## Twinfilin (twf1), Schizosaccharomyces pombe [O94399]

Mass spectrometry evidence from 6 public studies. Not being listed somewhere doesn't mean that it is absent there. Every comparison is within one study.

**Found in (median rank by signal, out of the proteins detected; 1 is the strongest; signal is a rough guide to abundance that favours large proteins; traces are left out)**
- cultured cells | rank 790 of 1800 (4 studies, 750 to 870)

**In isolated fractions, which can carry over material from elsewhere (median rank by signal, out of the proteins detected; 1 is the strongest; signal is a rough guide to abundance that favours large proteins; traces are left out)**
- cultured cells, culture medium | rank 790 of 2800 (1 study)

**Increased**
- phosphate-free medium for 4 h vs before starvation [Schizosaccharomyces pombe whole-cell lysates]: 1.4×
- phosphate-free medium for 8 h vs before starvation [Schizosaccharomyces pombe whole-cell lysates]: 1.7×
- phosphate-free medium for 12 h vs before starvation [Schizosaccharomyces pombe whole-cell lysates]: 1.9×
- phosphate-free medium for 24 h vs before starvation [Schizosaccharomyces pombe whole-cell lysates]: 2.1×
- phosphate starvation for 12 h vs phosphate-replete medium [culture medium of Schizosaccharomyces pombe cells grown in defined synthetic medium for 12 h]: 2.1× (n=3)

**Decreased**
- thiamine (6 h, slp1 repression) vs 0 h [fission yeast p41-nmt1:slp1 cells grown in EMM]: 1.5× (n=4)